LOC_Os03g18570 (40S ribosomal protein S7), Oryza sativa

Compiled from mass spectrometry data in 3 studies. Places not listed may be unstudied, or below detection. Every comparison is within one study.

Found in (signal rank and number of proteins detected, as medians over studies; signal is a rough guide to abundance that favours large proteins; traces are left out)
- shoot; #350 of 4300 (1 study)
- shoot (Oryza sativa with Rhizoctonia solani); #360 of 4300 (1 study)
- anther; #480 of 1700 (1 study)
- seedling; #780 of 4200 (1 study)

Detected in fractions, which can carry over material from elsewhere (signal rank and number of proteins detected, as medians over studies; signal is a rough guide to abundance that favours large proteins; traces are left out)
- shoot, extracellular vesicles; #460 of 3900 (1 study)
- shoot, extracellular vesicles (Oryza sativa with Rhizoctonia solani); #560 of 3300 (1 study)